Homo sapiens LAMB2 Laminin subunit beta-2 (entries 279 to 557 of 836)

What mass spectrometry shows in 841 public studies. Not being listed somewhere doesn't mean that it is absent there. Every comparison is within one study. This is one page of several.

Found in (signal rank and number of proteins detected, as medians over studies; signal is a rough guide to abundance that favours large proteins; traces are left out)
induced hepatocytes | #2000 of 5900 (1 study)
liver sinusoidal endothelial cells | #2100 of 6800 (1 study)
prostate cancer cells | #1700 of 4500 (4 studies, 700 to 5600)
cerebral organoids | #2000 of 5700 (8 studies, middle half 1100 to 2600)
MCF7-TR cells | #1400 of 3100 (1 study)
endometrium | #1600 of 4000 (1 study)
cancer-associated fibroblasts | #2100 of 6700 (2 studies, 1100 to 3200)
myoblasts | #1400 of 2700 (2 studies, 1300 to 1400)
enteroids | #2100 of 6300 (1 study)
LNCaP cells | #2100 of 6100 (6 studies, 380 to 3200)
distal colon | #1000 of 1600 (1 study)
fibroblasts | #2000 of 5700 (6 studies, 500 to 2900)
epidermis | #1400 of 2600 (1 study)
iPSC-derived midbrain progenitor cells | #2200 of 6700 (1 study)
bile duct | #1400 of 2800 (2 studies, 560 to 2300)
iPS cells | #2300 of 7100 (2 studies, 1500 to 3000)
sonicate fluid | #1400 of 2700 (1 study)
UPMM3 cells | #1600 of 3200 (1 study)
liver endothelial cells | #2500 of 8400 (1 study)
OV231 cells | #2300 of 7200 (1 study)
luminal progenitor cells | #2100 of 5800 (1 study)
HFF-1 cells | #2000 of 5400 (3 studies, 1600 to 2100)
induced pluripotent stem cells | #2400 of 7700 (14 studies, middle half 2000 to 3600)
RCC4 cells | #2200 of 6300 (1 study)
neuroepithelial stem cells | #1600 of 3200 (1 study)
NIH:OVCAR-3 cells | #2000 of 4900 (1 study)
glioblastoma stem cells | #1600 of 2900 (2 studies, 1400 to 1700)
dentate gyrus | #2000 of 4900 (1 study)
cardiac endothelial cells | #2700 of 8400 (1 study)
transplanted colon organoids | #2000 of 4700 (1 study)
U251 cells | #2400 of 6600 (2 studies, 1700 to 3100)
cancer cell lines | #2500 of 6900 (2 studies, 760 to 4100)
brainstem organoids | #1600 of 3000 (1 study)
KYSE-270 cells | #2700 of 8300 (1 study)
VL-17A cells | #2300 of 6100 (1 study)
neural stem cells | #2800 of 8400 (2 studies)
1321N1 cells | #3200 of 11000 (1 study)
sensorimotor cortex | #1800 of 3200 (1 study)
OVCAR-3 cells | #2900 of 8700 (2 studies, 2200 to 3500)
glioblastoma tumor | #1700 of 3100 (1 study)
ChiPS4 cells | #1900 of 3900 (1 study)
middle temporal gyrus | #1800 of 3200 (1 study)
T47D cells | #2500 of 6400 (2 studies, 1800 to 3200)
NCH82 cells | #1600 of 2600 (1 study)
hepatocytes | #2200 of 5100 (3 studies, 1400 to 3500)
PEO1 cells | #2500 of 6300 (1 study)
peripheral blood leukemia cells | #2400 of 5500 (1 study)
blood outgrowth endothelial cells | #2900 of 8300 (1 study)
bone marrow mesenchymal stem cells | #2400 of 5500 (2 studies, 1100 to 3700)
HepG2 cells | #2700 of 6700 (17 studies, middle half 1800 to 3100)
LNCaP AI cells | #2700 of 6700 (1 study)
lung endothelial cells | #3000 of 8500 (1 study)
liver metastasis | #2800 of 7000 (1 study)
KGN cells | #2100 of 4100 (3 studies, 1000 to 3300)
MCF7 cells | #2800 of 6700 (12 studies, middle half 2200 to 3400)
HFF-1 cells (Homo sapiens with Monkeypox virus) | #1900 of 3000 (1 study)
brain microvascular endothelial cells | #2400 of 5100 (4 studies, 1800 to 3100)
cardiac fibroblasts | #1900 of 3200 (2 studies, 1600 to 2300)
HSMM-C3 cells | #2200 of 4100 (1 study)
HUVEC | #3000 of 7500 (4 studies, 2300 to 4000)
NCI-H1975 cells | #3100 of 7900 (1 study)
kidney endothelial cells | #3300 of 8500 (1 study)
hTERT RPE-1 cells | #3100 of 7800 (2 studies, 2000 to 4300)
HT-1080 cells | #3200 of 8200 (3 studies, 3000 to 5200)
glioma stem cells | #3000 of 7000 (3 studies, 2200 to 3000)
small airway | #1800 of 2600 (1 study)
SCC13 cells | #2400 of 4400 (1 study)
H9 embryonic stem cells | #2400 of 4600 (1 study)
low-grade serous ovarian carcinoma cell lines | #2700 of 5500 (1 study)
coronary artery endothelial cells | #2300 of 3900 (2 studies, 1900 to 2700)
OMM2.3 cells | #2100 of 3300 (1 study)
MDA-MB-468 cells | #3400 of 8800 (2 studies, 2800 to 4100)
dermal microvascular endothelial cells | #3000 of 6700 (2 studies, 1600 to 4500)
colorectal adenoma | #2700 of 5200 (2 studies, 1700 to 3600)
Caco-2 cells | #3100 of 6800 (3 studies, 980 to 4200)
cartilage chondrocytes | #2100 of 3100 (1 study)
SiHa cells (Homo sapiens with Human papillomavirus type 16) | #2400 of 3900 (1 study)
trophectoderm stem cells | #2100 of 3000 (1 study)
MO3.13 cells | #2100 of 3100 (1 study)
induced neurons | #3400 of 7800 (2 studies, 2900 to 3900)
teratoma | #2300 of 3400 (1 study)
SW1990 cells | #3200 of 7000 (1 study)
stem cell-derived cerebral organoids | #2900 of 5600 (1 study)
aortic endothelial cells | #3000 of 6100 (2 studies, 2500 to 3600)
LX-2 cells | #3300 of 7300 (2 studies, 2600 to 4100)
bone marrow mesenchymal progenitor cells | #2300 of 3500 (1 study)
brain endothelial cells | #3700 of 8500 (1 study)
SCaBER cells | #2900 of 5400 (1 study)
patient-derived glioblastoma cells | #2600 of 4100 (1 study)
skin tumor | #3300 of 6500 (1 study)
dermal lymphatic endothelial cells | #2800 of 4600 (1 study)
LM2 cells | #3500 of 7400 (1 study)
PC-3 cells | #3200 of 6000 (6 studies, 780 to 4400)
keratinocytes | #2500 of 3800 (1 study)
hESC-derived organoids | #3500 of 7200 (1 study)
Calu-3 cells | #3600 of 7400 (2 studies, 3500 to 3600)
intestinal epithelial cell monolayers | #3100 of 5500 (1 study)
LPS141 cells | #3400 of 6600 (1 study)
NT2-D1 cells | #2900 of 4800 (1 study)
iPSC-derived cardiomyocyte differentiation culture | #2800 of 4400 (1 study)
Calu-3 cells (Homo sapiens with Severe acute respiratory syndrome coronavirus 2) | #3600 of 7400 (3 studies, 2900 to 4300)
NCI-H2030 cells | #3700 of 7900 (1 study)
colon organoids | #3100 of 5400 (2 studies, 1300 to 4900)
SKOV3-IP1 cells | #3400 of 6300 (1 study)
A549-hACE2 cells | #3500 of 6700 (1 study)
liver spheroids | #3300 of 5900 (1 study)
C-28/I2 cells | #2700 of 3800 (1 study)
cultured adipocytes | #3300 of 6000 (1 study)
iPSC-derived neuronal cells | #3800 of 7600 (1 study)
umbilical vein endothelial cells | #3400 of 6200 (2 studies, 2400 to 4400)
MDA-MB-231-LM2 cells | #3300 of 5600 (1 study)
U2OS cells | #3700 of 7000 (8 studies, middle half 2900 to 3900)
RD cells | #3900 of 7700 (2 studies, 3100 to 4700)
pelvis bone marrow | #3300 of 5500 (1 study)
frontal cortex | #3200 of 5100 (2 studies, 2000 to 4400)
neural progenitor cells | #3900 of 7500 (2 studies, 3500 to 4200)
PANC-1 cells | #4100 of 8200 (2 studies, 3800 to 4300)
vertebra | #3400 of 5700 (1 study)
GAMG cells | #3800 of 7000 (2 studies, 2500 to 5000)
HT-29 cells | #4200 of 8600 (2 studies, 1800 to 6600)
SK-OV-3 cells | #3200 of 4800 (1 study)
vertebra bone marrow | #3400 of 5400 (1 study)
mammary xenograft tumor (Homo sapiens with Mus musculus) | #4100 of 8100 (1 study)
iPSC-derived neurons | #4000 of 7500 (2 studies, 3200 to 4800)
A549-hACE2 cells (Homo sapiens with Severe acute respiratory syndrome coronavirus 2) | #3800 of 6700 (1 study)
2-cell embryo | #3600 of 6100 (1 study)
iPSC-derived myoblasts | #3500 of 5700 (1 study)
NCI-H660 cells | #4600 of 9500 (1 study)
22Rv1 cells | #3700 of 6100 (2 studies, 2700 to 4700)
BT40 cells | #3200 of 4600 (1 study)
HaCaT cells | #4100 of 7500 (4 studies, 2200 to 5200)
NCI-H292 cells | #3700 of 6000 (1 study)
LS180 cells | #5000 of 11000 (1 study)
MEL202 R625G-DEG cells | #4300 of 7900 (1 study)
MelJuSo cells | #3900 of 6700 (1 study)
OV81.2 cells | #4100 of 7200 (1 study)
pelvis | #3600 of 5400 (1 study)
osteosarcoma cells | #4200 of 7100 (1 study)
DLD-1 cells | #4700 of 8900 (3 studies, 4500 to 5900)
SW480 cells | #4000 of 6500 (3 studies, 3500 to 5000)
trophoblast stem cells | #3600 of 5200 (2 studies, 3000 to 4100)
Ewing sarcoma cells | #4300 of 7300 (1 study)
colon goblet cells | #4100 of 6800 (1 study)
HCT116 cells | #4200 of 7000 (8 studies, middle half 3400 to 4600)
PSN1 cells | #4800 of 8900 (1 study)
Caco-2 cells (Homo sapiens with Severe acute respiratory syndrome coronavirus 2) | #4300 of 7400 (1 study)
DAOY cells | #4300 of 7000 (1 study)
renal proximal tubular epithelial cells | #4100 of 6400 (1 study)
renal proximal tubular epithelial cells (Homo sapiens with BK polyomavirus) | #4200 of 6400 (1 study)
trophectoderm-like cells | #4900 of 8600 (1 study)
HEK293 cells | #4500 of 7300 (10 studies, middle half 3500 to 5000)
DU145 cells | #4100 of 6000 (1 study)
iPSC-derived macrophages | #5100 of 9100 (1 study)
A549 cells (Homo sapiens with Simian adenovirus Y25 with Severe acute respiratory syndrome coronavirus 2) | #4300 of 6400 (1 study)
HUVEC-CS cells | #4100 of 5900 (1 study)
jejunal enterocytes | #4200 of 6200 (1 study)
MCF7 and T47D cells | #4600 of 7400 (1 study)
SK-MEL-147 cells | #4800 of 8000 (1 study)
K029A cells | #4400 of 6600 (1 study)
WM239A cells | #4600 of 7200 (1 study)
HaCaT cells (Homo sapiens with Human alphaherpesvirus 1) | #4400 of 6600 (1 study)
Huh7 cells | #4900 of 8200 (5 studies, 3400 to 5400)
jejunal enteroids | #4400 of 6700 (1 study)
SK-MEL-2 cells | #4900 of 8000 (1 study)
Huh7 cells (Homo sapiens with Severe acute respiratory syndrome coronavirus 2) | #4800 of 7600 (1 study)
Merkel cell carcinoma xenograft tumor (Homo sapiens with Mus musculus) | #5800 of 11000 (1 study)
A375 cells | #5200 of 8600 (2 studies, 5100 to 5300)
Mast97 cells | #5300 of 8700 (1 study)
HAP1 cells | #4900 of 7200 (5 studies, 3300 to 5000)
MFM223 and MDA-MB-231 cells | #4800 of 6900 (1 study)
BLM cells | #5000 of 7700 (1 study)
giant cell tumor of bone cells | #4900 of 7000 (1 study)
gastric cancer cell lines | #5000 of 7500 (1 study)
LS1034 cells | #5200 of 7900 (1 study)
MCF10A cells | #5000 of 7400 (3 studies, 2500 to 6000)
A549 cells | #5000 of 7300 (9 studies, middle half 4000 to 5300)
A431 cells | #5300 of 8000 (2 studies)
HEK293T cells | #5300 of 7800 (5 studies, 3900 to 6500)
KCNR cells | #5700 of 8700 (1 study)
SH-SY5Y cells | #5800 of 8700 (3 studies, 5600 to 6100)
iPSC-derived dopaminergic neurons | #5800 of 8800 (1 study)
MAST109 cells | #5900 of 8700 (1 study)

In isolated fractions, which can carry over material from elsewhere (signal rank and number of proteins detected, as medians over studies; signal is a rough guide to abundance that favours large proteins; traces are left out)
cerebral cortex, microvessels | #5 of 6100 (1 study)
brain microvessels, microvessels | #3 of 1600 (1 study)
glomerulus, extracellular matrix-enriched fraction | #4 of 1100 (1 study)
prefrontal cortex, extracellular matrix | #3 of 350 (1 study)
hippocampus, extracellular matrix | #6 of 500 (1 study)
lung, extracellular matrix | #6 of 320 (1 study)
placenta, extracellular matrix | #15 of 1100 (1 study)
cerebellum, extracellular matrix | #9 of 390 (1 study)
T-47D cells, extracellular vesicles | #13 of 690 (1 study)
kidney tubulointerstitium, extracellular matrix-enriched fraction | #22 of 1500 (1 study)
seminal plasma, extracellular vesicles | #16 of 720 (1 study)
lung, extracellular vesicles | #29 of 1800 (1 study)
lung scaffold, decellularized extracellular matrix | #15 of 480 (1 study)
brain microvascular endothelial cells, extracellular vesicles | #32 of 1500 (1 study)
LNCaP cells, extracellular vesicles | #56 of 3800 (1 study)
omentum, extracellular matrix | #25 of 730 (1 study)
vascular smooth muscle cells, extracellular vesicles | #27 of 740 (1 study)
fimbria, extracellular matrix-enriched fraction | #11 of 110 (1 study)
left ventricle, extracellular matrix | #15 of 190 (1 study)
brain tumor, extracellular matrix | #22 of 340 (1 study)
adipocytes, extracellular vesicles | #37 of 920 (1 study)
brain, extracellular matrix | #44 of 1200 (1 study)
brain microvascular endothelial cells, extracellular vesicles (Homo sapiens with Escherichia coli) | #44 of 1200 (1 study)
lung, insoluble fraction | #49 of 1400 (1 study)
fallopian tube, extracellular matrix-enriched fraction | #15 of 120 (1 study)
adipocytes, culture medium | #54 of 1600 (1 study)
parietal cortex, extracellular matrix | #37 of 590 (1 study)
spinal cord, insoluble fraction | #44 of 690 (1 study)
skin, soluble ECM extract | #46 of 700 (1 study)
ovary, extracellular matrix-enriched fraction | #26 of 220 (1 study)
SW1573 cells, culture medium | #56 of 970 (1 study)
carotid atherosclerotic plaque, extracellular vesicles | #60 of 980 (2 studies, 44 to 77)
cerebral cortex, insoluble fraction | #72 of 1200 (1 study)
HaCaT cells, culture medium | #84 of 1200 (2 studies, 67 to 100)
MCF-7 cells, extracellular vesicles | #110 of 2100 (3 studies, 24 to 480)
WI-26 fibroblasts, culture medium | #110 of 2000 (1 study)
PANC-1 cells, extracellular vesicles | #120 of 2500 (1 study)
anterior tibialis tendon, interfascicular matrix | #26 of 110 (1 study)
HEK293T cells, extracellular vesicles | #120 of 2100 (3 studies, 120 to 200)
retina, lysis buffer extract | #170 of 4400 (1 study)
Achilles tendon, interfascicular matrix | #27 of 95 (1 study)
mesenchymal stromal cells, extracellular vesicles | #130 of 2200 (1 study)
cerebrospinal fluid, bead-enriched fraction | #120 of 1500 (1 study)
H2228 cells, culture medium | #120 of 1300 (1 study)
prefrontal cortex, small extracellular vesicles | #74 of 510 (1 study)
dermis, salt-extractable matrix | #89 of 640 (1 study)
U251 cells, culture medium | #51 of 200 (1 study)
stem cells from human exfoliated deciduous teeth, culture medium | #170 of 2100 (1 study)
breast adipose tissue, extracellular vesicles | #180 of 2300 (1 study)
retina, RIPA buffer extract | #260 of 4600 (1 study)
adipose-derived mesenchymal stromal cells, culture medium | #110 of 870 (4 studies, 61 to 270)
glomerulus, cellular fraction | #190 of 2300 (1 study)
MDA-MB-231 cells, extracellular vesicles | #180 of 1900 (5 studies, 100 to 290)
adipose-derived stem cells, culture medium | #110 of 700 (1 study)
angular gyrus, sarkosyl-insoluble fraction | #360 of 7500 (1 study)
HBEC34-KT cells, culture medium | #300 of 5000 (1 study)
ASC52telo cells, extracellular vesicles | #270 of 3700 (1 study)
dermal fibroblasts, culture medium | #180 of 1500 (2 studies, 32 to 320)
HEK293T cells, culture medium | #180 of 1600 (1 study)
palmar fascia, decellularized extracellular matrix | #97 of 430 (1 study)
cingulate gyrus, sarkosyl-insoluble fraction | #160 of 1100 (1 study)
cerebrospinal fluid, extracellular vesicles | #170 of 1300 (1 study)
metastatic melanoma tissue, extracellular vesicles | #380 of 6000 (1 study)
retinal pigment epithelium, mitochondria-enriched fraction | #330 of 4100 (1 study)
cardiac progenitor cells, extracellular vesicles | #170 of 1100 (1 study)
blood plasma, depleted of abundant proteins | #180 of 1200 (4 studies, 85 to 570)
MDA-MB-231 cells, culture medium | #260 of 2500 (2 studies, 84 to 440)
H522 cells, culture medium | #190 of 1300 (1 study)
dental pulp stem cells, culture medium | #260 of 2300 (1 study)
fibroblasts, culture medium | #140 of 620 (1 study)
HS-5 cells, culture medium | #250 of 1900 (1 study)
myotubes, culture medium | #290 of 2500 (1 study)
cancer-associated fibroblasts, culture medium | #280 of 2300 (2 studies, 26 to 540)
aorta, whole extract | #210 of 1200 (1 study)
PC-3 cells, extracellular vesicles | #370 of 3600 (1 study)
adipocytes, mitochondria | #300 of 2000 (1 study)
PANC-1 cells, culture medium | #310 of 2000 (2 studies, 170 to 440)
aortic valve, core matrisome extract | #190 of 740 (1 study)
engineered vascular tissue, ECM-enriched extract (guanidine) | #630 of 7800 (1 study)
aorta, anion exchange late peak | #300 of 1700 (1 study)
endometrial tumor, extracellular vesicles | #220 of 900 (1 study)
breast fibroblasts, extracellular vesicles | #260 of 1100 (1 study)
RL95-2 cells, extracellular vesicles | #290 of 1400 (1 study)
cerebral organoids, extracellular vesicles | #280 of 1300 (1 study)
SW480 cells, culture medium | #470 of 3700 (2 studies, 370 to 580)
fibroblasts, mitochondria | #390 of 2300 (1 study)
HEK293T cells, SEC61b-positive ER membrane vesicles | #330 of 1700 (1 study)
LAPC-4 cells, extracellular vesicles | #600 of 5600 (1 study)
HepG2 cells, mitochondria | #330 of 1700 (1 study)
LS1034 cells, culture medium | #620 of 5700 (1 study)
bone marrow mesenchymal stromal cells, culture medium | #360 of 1900 (1 study)
U2OS cells, mitochondria | #380 of 2100 (1 study)
iPSC-derived astrocytes, culture medium | #470 of 3100 (1 study)
fibroblasts, nucleus (Homo sapiens with Murine respirovirus) | #690 of 6600 (1 study)
H1299 cells, nuclear inclusions | #510 of 3300 (1 study)
A431 cells, culture medium | #300 of 1100 (1 study)
JEG-3 cells, extracellular vesicles (Homo sapiens with Zika virus) | #370 of 1600 (1 study)